# Pseudomonas aeruginosa lpxK Tetraacyldisaccharide 4'-kinase

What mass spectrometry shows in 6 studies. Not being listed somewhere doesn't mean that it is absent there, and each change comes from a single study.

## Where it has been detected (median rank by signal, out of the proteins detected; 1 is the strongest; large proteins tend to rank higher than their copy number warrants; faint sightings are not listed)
* cultured cells (Pseudomonas aeruginosa with Pseudomonas phage WCHPA-P1); #2000 of 3400 (1 study)
* cultured cells; #2300 of 3900 (5 studies, 1400 to 2900)

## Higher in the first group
* nutrient-replete growth vs 48 h nitrogen starvation [Pseudomonas aeruginosa UCBPP-PA14 cells in MOPS minimal medium]: 2.2-fold (n=4)